ECM16 (Probable ATP-dependent RNA helicase DHR1), Saccharomyces cerevisiae [Q04217]

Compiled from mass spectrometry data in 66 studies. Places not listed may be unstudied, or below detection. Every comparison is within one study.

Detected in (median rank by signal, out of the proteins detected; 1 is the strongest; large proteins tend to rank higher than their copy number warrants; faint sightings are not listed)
* cultured cells — no. 1300 of 3400 (58 studies, middle half 910 to 1800)

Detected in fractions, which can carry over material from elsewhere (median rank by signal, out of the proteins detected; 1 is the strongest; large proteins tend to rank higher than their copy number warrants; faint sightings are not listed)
* cultured cells, nucleus — no. 160 of 3400 (1 study)
* cultured cells, crude membranes — no. 270 of 3500 (1 study)
* cultured cells, 78,000 g pellet — no. 260 of 2800 (1 study)
* cultured cells, chromatin — no. 320 of 4300 (2 studies, 270 to 370)
* cultured cells, 24,000 g pellet — no. 420 of 3400 (1 study)
* cultured cells, 12,000 g pellet — no. 660 of 3600 (1 study)
* cultured cells, cytosol — no. 720 of 2600 (1 study)
* cultured cells, insoluble fraction — no. 890 of 3200 (2 studies, 860 to 920)
* cultured cells, 1,000 g pellet — no. 1000 of 3900 (1 study)
* cultured cells, 6,000 g pellet — no. 1000 of 4000 (1 study)

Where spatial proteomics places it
* nucleus — yeast cells

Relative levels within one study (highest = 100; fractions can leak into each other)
* fractions of cultured cells: crude membranes 100, ER membranes, Rtn1 immunoisolation 66, whole 57, carbonate-washed membranes 29
* fractions of cultured cells: 78,000 g pellet 100, 24,000 g pellet 57, 12,000 g pellet 38, 1,000 g pellet 30, down to 3,000 g pellet 22

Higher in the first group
* 2 h recovery vs YPE growth, wild type [Saccharomyces cerevisiae cells]: 1.9× (n=3)
* ubc4 deletion vs wild type [exponentially growing Saccharomyces cerevisiae W303 cells in YEPD medium at 25 °C]: 1.5× (n=3)
* pho81 deletion vs wild type, both under phosphate starvation [Saccharomyces cerevisiae W303-derived yeast cells]: 1.6× (n=3)
* atg13 pho81 double deletion vs wild type, both under phosphate starvation [Saccharomyces cerevisiae W303-derived yeast cells]: 1.6× (n=3)

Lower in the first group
* tunicamycin (4 h) vs untreated [wild-type Saccharomyces cerevisiae cells grown in SCD medium]: 2× (n=4)
* tunicamycin (4 h) vs untreated, in rpn4 deletion cells [wild-type Saccharomyces cerevisiae cells grown in SCD medium]: 1.6× (n=4)
* 46 °C for 30 min vs 25 °C [soluble fraction of Saccharomyces cerevisiae cultures]: 3.4× (n=3)
* 8 mM DTT (2 h) vs untreated [whole-cell homogenate of Saccharomyces cerevisiae (strain SSY122) cells grown in SCD medium]: 1.5× (n=3)
* 2 ug/ml tunicamycin (3 h) vs untreated [whole-cell homogenate of Saccharomyces cerevisiae (strain SSY122) cells grown in SCD medium]: 1.6× (n=3)
* ethanol vs glucose as carbon source, wild type [Saccharomyces cerevisiae cells]: 2× (n=4)

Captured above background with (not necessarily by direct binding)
* telomeric DNA bait vs control DNA bait pull-down [pull-downs with DNA baits from soluble protein extracts of wild-type Saccharomyces cerevisiae cells]: 2.3× (n=4)

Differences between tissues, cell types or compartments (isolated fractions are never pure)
* Elo3-isolated ER membranes vs whole cell lysate [Saccharomyces cerevisiae cells expressing Elo3 bait grown in SCD complete medium]: 1.6× lower (n=3)
* Rtn1-isolated ER membranes vs whole cell lysate [Saccharomyces cerevisiae cells expressing Rtn1 bait grown in SCD complete medium]: 1.7× lower (n=3)

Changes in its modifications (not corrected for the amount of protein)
* S125 phosphorylation (Q04217): rapamycin for 1 h vs untreated, in npr1 deletion cells [Saccharomyces cerevisiae cells grown in synthetic dextrose complete medium]: 1.8× lower (n=3)
* S125 phosphorylation (Q04217): nitrogen starvation vs exponential growth, wild type [Saccharomyces cerevisiae wild-type cells grown in synthetic dextrose complete medium]: 3.1× lower (n=6)
* S129 phosphorylation (Q04217): nitrogen starvation vs exponential growth, wild type [Saccharomyces cerevisiae wild-type cells grown in synthetic dextrose complete medium]: 2× lower (n=6)
* S181 phosphorylation (Q04217): starvation vs exponential growth [Saccharomyces cerevisiae BY4741 cells]: 2.2× lower (n=2)
* S182 phosphorylation (Q04217): starvation vs exponential growth [Saccharomyces cerevisiae BY4741 cells]: 2.5× lower (n=2)
* S223 phosphorylation (Q04217): rapamycin for 1 h vs untreated, in npr1 deletion cells [Saccharomyces cerevisiae cells grown in synthetic dextrose complete medium]: 1.6× lower (n=3)